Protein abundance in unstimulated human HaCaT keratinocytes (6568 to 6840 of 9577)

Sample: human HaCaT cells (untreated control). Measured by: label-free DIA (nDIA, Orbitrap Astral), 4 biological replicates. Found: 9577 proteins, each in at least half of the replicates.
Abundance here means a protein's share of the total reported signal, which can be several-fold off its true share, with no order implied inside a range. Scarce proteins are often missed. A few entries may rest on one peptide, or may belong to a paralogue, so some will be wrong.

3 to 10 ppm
  ABCC9 – ATP-binding cassette sub-family C member 9 [O60706]
  ABHD17B – Alpha/beta hydrolase domain-containing protein 17B [Q5VST6]
  ABL1 – Tyrosine-protein kinase ABL1 [P00519]
  ABTB3 – Ankyrin repeat- and BTB/POZ domain-containing protein 3 [A6QL63]
  ACAD11 – Acyl-CoA dehydrogenase family member 11 [Q709F0]
  ACD – Adrenocortical dysplasia protein homolog [Q96AP0]
  ADGRE2 – Adhesion G protein-coupled receptor E2 [Q9UHX3]
  AHDC1 – Transcription factor Gibbin [Q5TGY3]
  ALG12 – Dol-P-Man:Man(7)GlcNAc(2)-PP-Dol alpha-1,6-mannosyltransferase [Q9BV10]
  ALKBH2 – DNA oxidative demethylase ALKBH2 [Q6NS38]
  ALKBH4 – Alpha-ketoglutarate-dependent dioxygenase alkB homolog 4 [Q9NXW9]
  ANGEL2 – Protein angel homolog 2 [Q5VTE6]
  AP5Z1 – AP-5 complex subunit zeta-1 [O43299]
  APBB2 – Amyloid beta precursor protein binding family B member 2 [Q92870]
  APOL3 – Apolipoprotein L3 [O95236]
  ARHGAP10 – Rho GTPase-activating protein 10 [A1A4S6]
  ARHGAP45 – Rho GTPase-activating protein 45 [Q92619]
  ARHGEF17 – Rho guanine nucleotide exchange factor 17 [Q96PE2]
  ASH1L – Histone-lysine N-methyltransferase ASH1L [Q9NR48]
  ASPM – Abnormal spindle-like microcephaly-associated protein [Q8IZT6]
  ATAD5 – ATPase family AAA domain-containing protein 5 [Q96QE3]
  ATP11A – Phospholipid-transporting ATPase IH [P98196]
  ATXN1L – Ataxin-1-like [P0C7T5]
  ATXN7L3B – Ataxin-7-like protein 3B [Q96GX2]
  AUTS2 – Autism susceptibility gene 2 protein [Q8WXX7]
  B3GALT6 – Beta-1,3-galactosyltransferase 6 [Q96L58]
  B4GALT3 – Beta-1,4-galactosyltransferase 3 [O60512]
  BLM – RecQ-like DNA helicase BLM [P54132]
  BLOC1S5 – Biogenesis of lysosome-related organelles complex 1 subunit 5 [Q8TDH9]
  BRCA1 – Breast cancer type 1 susceptibility protein [P38398]
  BRIP1 – Fanconi anemia group J protein [Q9BX63]
  CABIN1 – Calcineurin-binding protein cabin-1 [Q9Y6J0]
  CABLES1 – CDK5 and ABL1 enzyme substrate 1 [Q8TDN4]
  CAMK1D – Calcium/calmodulin-dependent protein kinase type 1D [Q8IU85]
  CAMKK2 – Calcium/calmodulin-dependent protein kinase kinase 2 [Q96RR4]
  CBX6 – Chromobox protein homolog 6 [O95503]
  CCDC126 – Coiled-coil domain-containing protein 126 [Q96EE4]
  CCDC174 – Coiled-coil domain-containing protein 174 [Q6PII3]
  CD99L2 – CD99 antigen-like protein 2 [Q8TCZ2]
  CDK17 – Cyclin-dependent kinase 17 [Q00537]
  CDK5RAP2 – CDK5 regulatory subunit-associated protein 2 [Q96SN8]
  CDKN2C – Cyclin-dependent kinase 4 inhibitor C [P42773]
  CEBPA – CCAAT/enhancer-binding protein alpha [P49715]
  CENATAC – Centrosomal AT-AC splicing factor [Q86UT8]
  CEP72 – Centrosomal protein of 72 kDa [Q9P209]
  CEP85 – Centrosomal protein of 85 kDa [Q6P2H3]
  CHD9 – Chromodomain-helicase-DNA-binding protein 9 [Q3L8U1]
  CHPF – Chondroitin sulfate synthase 2 [Q8IZ52]
  CKS1B – Cyclin-dependent kinases regulatory subunit 1 [P61024]
  CLCN5 – H(+)/Cl(-) exchange transporter 5 [P51795]
  CLK3 – Dual specificity protein kinase CLK3 [P49761]
  CLSTN1 – Calsyntenin-1 [O94985]
  CNTRL – Centriolin [Q7Z7A1]
  COQ8B – Atypical kinase COQ8B, mitochondrial [Q96D53]
  CREG1 – Protein CREG1 [O75629]
  CTDSPL – CTD small phosphatase-like protein [O15194]
  CYTH3 – Cytohesin-3 [O43739]
  DCBLD2 – Discoidin, CUB and LCCL domain-containing protein 2 [Q96PD2]
  DENND2B – DENN domain-containing protein 2B [P78524]
  DHRS2 – Dehydrogenase/reductase SDR family member 2, mitochondrial [Q13268]
  DNAL1 – Dynein axonemal light chain 1 [Q4LDG9]
  DSE – Dermatan-sulfate epimerase [Q9UL01]
  DTWD2 – tRNA-uridine aminocarboxypropyltransferase 2 [Q8NBA8]
  DUSP11 – RNA/RNP complex-1-interacting phosphatase [O75319]
  DYRK1B – Dual specificity tyrosine-phosphorylation-regulated kinase 1B [Q9Y463]
  E2F5 – Transcription factor E2F5 [Q15329]
  EAF1 – ELL-associated factor 1 [Q96JC9]
  EDRF1 – Erythroid differentiation-related factor 1 [Q3B7T1]
  EEF1AKMT4 – EEF1A lysine methyltransferase 4 [P0DPD7]
  EFNB2 – Ephrin-B2 [P52799]
  ELAVL2 – ELAV-like protein 2 [Q12926]
  EMB – Embigin [Q6PCB8]
  EPHB1 – Ephrin type-B receptor 1 [P54762]
  EPM2AIP1 – EPM2A-interacting protein 1 [Q7L775]
  ETV3 – ETS translocation variant 3 [P41162]
  FAM168A – Protein FAM168A [Q92567]
  FAM3A – Protein FAM3A [P98173]
  FAM8A1 – Protein FAM8A1 [Q9UBU6]
  FAS – Tumor necrosis factor receptor superfamily member 6 [P25445]
  FBRSL1 – Fibrosin-1-like protein [Q9HCM7]
  FBXL15 – F-box/LRR-repeat protein 15 [Q9H469]
  FBXL19 – F-box/LRR-repeat protein 19 [Q6PCT2]
  FBXL20 – F-box/LRR-repeat protein 20 [Q96IG2]
  FBXO42 – F-box only protein 42 [Q6P3S6]
  FBXW9 – F-box/WD repeat-containing protein 9 [Q5XUX1]
  FCGRT – IgG receptor FcRn large subunit p51 [P55899]
  FGFR2 – Fibroblast growth factor receptor 2 [P21802]
  FIG4 – Polyphosphoinositide phosphatase [Q92562]
  FOXA1 – Hepatocyte nuclear factor 3-alpha [P55317]
  GALNT6 – Polypeptide N-acetylgalactosaminyltransferase 6 [Q8NCL4]
  GID4 – Glucose-induced degradation protein 4 homolog [Q8IVV7]
  GMNN – Geminin [O75496]
  GNPTG – N-acetylglucosamine-1-phosphotransferase subunit gamma [Q9UJJ9]
  GRIP1 – Glutamate receptor-interacting protein 1 [Q9Y3R0]
  GTF2A1L – TFIIA-alpha and beta-like factor [Q9UNN4]
  GTF2H5 – General transcription factor IIH subunit 5 [Q6ZYL4]
  GTSE1 – G2 and S phase-expressed protein 1 [Q9NYZ3]
  H2AX – Histone H2AX [P16104]
  HFE – Hereditary hemochromatosis protein [Q30201]
  IFRD1 – Interferon-related developmental regulator 1 [O00458]
  IFRD2 – Interferon-related developmental regulator 2 [Q12894]
  IFT56 – Intraflagellar transport protein 56 [A0AVF1]
  IFT81 – Intraflagellar transport protein 81 homolog [Q8WYA0]
  IL17RA – Interleukin-17 receptor A [Q96F46]
  IP6K1 – Inositol hexakisphosphate kinase 1 [Q92551]
  IQGAP2 – Ras GTPase-activating-like protein IQGAP2 [Q13576]
  IRS1 – Insulin receptor substrate 1 [P35568]
  ITFG1 – T-cell immunomodulatory protein [Q8TB96]
  JADE2 – E3 ubiquitin-protein ligase Jade-2 [Q9NQC1]
  JMJD7 – Bifunctional peptidase and (3S)-lysyl hydroxylase JMJD7 [P0C870]
  JMY – Junction-mediating and -regulatory protein [Q8N9B5]
  JPH2 – Junctophilin-2 [Q9BR39]
  KALRN – Kalirin [O60229]
  KCTD15 – BTB/POZ domain-containing protein KCTD15 [Q96SI1]
  KCTD9 – BTB/POZ domain-containing protein KCTD9 [Q7L273]
  KDM1B – Lysine-specific histone demethylase 2 [Q8NB78]
  KDM5B – Lysine-specific demethylase 5B [Q9UGL1]
  KDM6A – Lysine-specific demethylase 6A [O15550]
  KHNYN – Protein KHNYN [O15037]
  KLF4 – Krueppel-like factor 4 [O43474]
  KLHL13 – Kelch-like protein 13 [Q9P2N7]
  KLHL42 – Kelch-like protein 42 [Q9P2K6]
  KMT2C – Histone-lysine N-methyltransferase 2C [Q8NEZ4]
  KRT2 – Keratin, type II cytoskeletal 2 epidermal [P35908]
  KRT3 – Keratin, type II cytoskeletal 3 [P12035]
  KRT9 – Keratin, type I cytoskeletal 9 [P35527]
  LMBRD1 – Lysosomal cobalamin transport escort protein LMBD1 [Q9NUN5]
  LRRC14 – Leucine-rich repeat-containing protein 14 [Q15048]
  MAD2L1BP – MAD2L1-binding protein [Q15013]
  MAPK12 – Mitogen-activated protein kinase 12 [P53778]
  MAPKAP1 – Target of rapamycin complex 2 subunit MAPKAP1 [Q9BPZ7]
  MARF1 – Meiosis regulator and mRNA stability factor 1 [Q9Y4F3]
  MAZ – Myc-associated zinc finger protein [P56270]
  MBD3 – Methyl-CpG-binding domain protein 3 [O95983]
  MBTD1 – MBT domain-containing protein 1 [Q05BQ5]
  MEA1 – Male-enhanced antigen 1 [Q16626]
  MED18 – Mediator of RNA polymerase II transcription subunit 18 [Q9BUE0]
  MED29 – Mediator of RNA polymerase II transcription subunit 29 [Q9NX70]
  MED9 – Mediator of RNA polymerase II transcription subunit 9 [Q9NWA0]
  MELTF – Melanotransferrin [P08582]
  MGRN1 – E3 ubiquitin-protein ligase MGRN1 [O60291]
  MICAL2 – [F-actin]-monooxygenase MICAL2 [O94851]
  MIEF1 – Mitochondrial dynamics protein MIEF1 [Q9NQG6]
  MIS18BP1 – Mis18-binding protein 1 [Q6P0N0]
  MPP1 – 55 kDa erythrocyte membrane protein [Q00013]
  MPP2 – MAGUK p55 subfamily member 2 [Q14168]
  MRM2 – rRNA methyltransferase 2, mitochondrial [Q9UI43]
  MRS2 – Magnesium transporter MRS2 homolog, mitochondrial [Q9HD23]
  MSANTD2 – Myb/SANT-like DNA-binding domain-containing protein 2 [Q6P1R3]
  MSMO1 – Methylsterol monooxygenase 1 [Q15800]
  MTFMT – Methionyl-tRNA formyltransferase, mitochondrial [Q96DP5]
  MTO1 – 5-taurinomethyluridine-[tRNA] synthase subunit MTO1, mitochondrial [Q9Y2Z2]
  MUL1 – Mitochondrial ubiquitin ligase activator of NFKB 1 [Q969V5]
  MUTYH – Adenine DNA glycosylase [Q9UIF7]
  NAA38 – N-alpha-acetyltransferase 38, NatC auxiliary subunit [Q9BRA0]
  NABP2 – SOSS complex subunit B1 [Q9BQ15]
  NAF1 – H/ACA ribonucleoprotein complex non-core subunit NAF1 [Q96HR8]
  NAGA – Alpha-N-acetylgalactosaminidase [P17050]
  NCF2 – Neutrophil cytosol factor 2 [P19878]
  NGLY1 – Peptide-N(4)-(N-acetyl-beta-glucosaminyl)asparagine amidase [Q96IV0]
  OBSCN – Obscurin [Q5VST9]
  OGG1 – N-glycosylase/DNA lyase [O15527]
  ORC1 – Origin recognition complex subunit 1 [Q13415]
  OSBPL7 – Oxysterol-binding protein-related protein 7 [Q9BZF2]
  PAN2 – PAN2-PAN3 deadenylation complex catalytic subunit PAN2 [Q504Q3]
  PANK1 – Pantothenate kinase 1 [Q8TE04]
  PANK2 – Pantothenate kinase 2, mitochondrial [Q9BZ23]
  PAPOLG – Poly(A) polymerase gamma [Q9BWT3]
  PARP16 – Protein mono-ADP-ribosyltransferase PARP16 [Q8N5Y8]
  PCGF3 – Polycomb group RING finger protein 3 [Q3KNV8]
  PDE4D – 3',5'-cyclic-AMP phosphodiesterase 4D [Q08499]
  PEX10 – Peroxisome biogenesis factor 10 [O60683]
  PHLDA1 – Pleckstrin homology-like domain family A member 1 [Q8WV24]
  PIK3CG – Phosphatidylinositol 4,5-bisphosphate 3-kinase catalytic subunit gamma isoform [P48736]
  PIMREG – Protein PIMREG [Q9BSJ6]
  PLTP – Phospholipid transfer protein [P55058]
  PMS1 – PMS1 protein homolog 1 [P54277]
  POLR3G – DNA-directed RNA polymerase III subunit RPC7 [O15318]
  PPFIA4 – Liprin-alpha-4 [O75335]
  PPP1R37 – Protein phosphatase 1 regulatory subunit 37 [O75864]
  PRAG1 – Inactive tyrosine-protein kinase PRAG1 [Q86YV5]
  PRKD3 – Serine/threonine-protein kinase D3 [O94806]
  PRXL2C – Peroxiredoxin-like 2C [Q7RTV5]
  PSENEN – Gamma-secretase subunit PEN-2 [Q9NZ42]
  PTCD2 – Pentatricopeptide repeat-containing protein 2, mitochondrial [Q8WV60]
  PTPRE – Receptor-type tyrosine-protein phosphatase epsilon [P23469]
  RAD1 – Cell cycle checkpoint protein RAD1 [O60671]
  RAD51C – DNA repair protein RAD51 homolog 3 [O43502]
  RAPGEFL1 – Rap guanine nucleotide exchange factor-like 1 [Q9UHV5]
  RGS3 – Regulator of G-protein signaling 3 [P49796]
  RHOB – Rho-related GTP-binding protein RhoB [P62745]
  RIT1 – GTP-binding protein Rit1 [Q92963]
  RMDN2 – Regulator of microtubule dynamics protein 2 [Q96LZ7]
  RNF41 – E3 ubiquitin-protein ligase NRDP1 [Q9H4P4]
  ROBO1 – Roundabout homolog 1 [Q9Y6N7]
  RP9 – Retinitis pigmentosa 9 protein [Q8TA86]
  RPAP2 – Putative RNA polymerase II subunit B1 CTD phosphatase RPAP2 [Q8IXW5]
  RPP14 – Ribonuclease P protein subunit p14 [O95059]
  RPUSD3 – Mitochondrial mRNA pseudouridine synthase RPUSD3 [Q6P087]
  RRAGA – Ras-related GTP-binding protein A [Q7L523]
  RTEL1 – Regulator of telomere elongation helicase 1 [Q9NZ71]
  SAP30L – Histone deacetylase complex subunit SAP30L [Q9HAJ7]
  SAYSD1 – SAYSvFN domain-containing protein 1 [Q9NPB0]
  SDR16C5 – Epidermal retinol dehydrogenase 2 [Q8N3Y7]
  SELENOF – Selenoprotein F [O60613]
  SERINC3 – Serine incorporator 3 [Q13530]
  SESN2 – Sestrin-2 [P58004]
  SGMS1 – Phosphatidylcholine:ceramide cholinephosphotransferase 1 [Q86VZ5]
  SH3D19 – SH3 domain-containing protein 19 [Q5HYK7]
  SLC25A40 – Mitochondrial glutathione transporter SLC25A40 [Q8TBP6]
  SLC35B3 – Adenosine 3'-phospho 5'-phosphosulfate transporter 2 [Q9H1N7]
  SLC39A3 – Zinc transporter ZIP3 [Q9BRY0]
  SLC49A4 – Solute carrier family 49 member 4 [Q96SL1]
  SNAPC5 – snRNA-activating protein complex subunit 5 [O75971]
  SNX14 – Sorting nexin-14 [Q9Y5W7]
  SPA17 – Sperm surface protein Sp17 [Q15506]
  SPATA33 – Spermatogenesis-associated protein 33 [Q96N06]
  SPINT2 – Kunitz-type protease inhibitor 2 [O43291]
  SPPL2B – Signal peptide peptidase-like 2B [Q8TCT7]
  SSH2 – Protein phosphatase Slingshot homolog 2 [Q76I76]
  STK17B – Serine/threonine-protein kinase 17B [O94768]
  STK35 – Serine/threonine-protein kinase 35 [Q8TDR2]
  STN1 – CST complex subunit STN1 [Q9H668]
  STS – Steryl-sulfatase [P08842]
  STXBP5L – Syntaxin-binding protein 5-like [Q9Y2K9]
  SULT1A3/SULT1A4 – Sulfotransferase 1A3 [P0DMM9]
  SYNGR1 – Synaptogyrin-1 [O43759]
  SZT2 – KICSTOR complex protein SZT2 [Q5T011]
  TAF1C – TATA box-binding protein-associated factor RNA polymerase I subunit C [Q15572]
  TBCK – TBC domain-containing protein kinase-like protein [Q8TEA7]
  TCF7L2 – Transcription factor 7-like 2 [Q9NQB0]
  TEAD3 – Transcriptional enhancer factor TEF-5 [Q99594]
  TFEB – Transcription factor EB [P19484]
  TFPT – TCF3 fusion partner [P0C1Z6]
  TGFB1 – Transforming growth factor beta-1 proprotein [P01137]
  TLE4 – Transducin-like enhancer protein 4 [Q04727]
  TMEM102 – Transmembrane protein 102 [Q8N9M5]
  TMEM154 – Transmembrane protein 154 [Q6P9G4]
  TMEM222 – Transmembrane protein 222 [Q9H0R3]
  TMEM237 – Transmembrane protein 237 [Q96Q45]
  TMEM238 – Transmembrane protein 238 [C9JI98]
  TMEM254 – Transmembrane protein 254 [Q8TBM7]
  TMEM51 – Transmembrane protein 51 [Q9NW97]
  TMEM68 – DGAT1/2-independent enzyme synthesizing storage lipids [Q96MH6]
  TMPRSS11E – Transmembrane protease serine 11E [Q9UL52]
  TOPBP1 – DNA topoisomerase 2-binding protein 1 [Q92547]
  TRIM41 – E3 ubiquitin-protein ligase TRIM41 [Q8WV44]
  TRPV4 – Transient receptor potential cation channel subfamily V member 4 [Q9HBA0]
  TTL – Tubulin--tyrosine ligase [Q8NG68]
  TUBGCP5 – Gamma-tubulin complex component 5 [Q96RT8]
  TUSC2 – Tumor suppressor candidate 2 [O75896]
  TYW1 – S-adenosyl-L-methionine-dependent tRNA 4-demethylwyosine synthase TYW1 [Q9NV66]
  UBE2E3 – Ubiquitin-conjugating enzyme E2 E3 [Q969T4]
  UBE2J2 – Ubiquitin-conjugating enzyme E2 J2 [Q8N2K1]
  UBE3B – Ubiquitin-protein ligase E3B [Q7Z3V4]
  VAMP4 – Vesicle-associated membrane protein 4 [O75379]
  VDR – Vitamin D3 receptor [P11473]
  WDR59 – GATOR2 complex protein WDR59 [Q6PJI9]
  YAE1 – Protein YAE1 homolog [Q9NRH1]
  ZBTB33 – Transcriptional regulator Kaiso [Q86T24]
  ZBTB40 – Zinc finger and BTB domain-containing protein 40 [Q9NUA8]
  ZBTB7A – Zinc finger and BTB domain-containing protein 7A [O95365]
  ZDHHC6 – Palmitoyltransferase ZDHHC6 [Q9H6R6]
  ZFP36L2 – mRNA decay activator protein ZFP36L2 [P47974]
  ZMIZ1 – Zinc finger MIZ domain-containing protein 1 [Q9ULJ6]
  ZMYND11 – Zinc finger MYND domain-containing protein 11 [Q15326]
  ZNF24 – Zinc finger protein 24 [P17028]
  ZNF362 – Zinc finger protein 362 [Q5T0B9]
  ZNF428 – Zinc finger protein 428 [Q96B54]
  ZNF512B – Zinc finger protein 512B [Q96KM6]
  ZNF740 – Zinc finger protein 740 [Q8NDX6]
  ZNF787 – Zinc finger protein 787 [Q6DD87]
  ZNF813 – Zinc finger protein 813 [Q6ZN06]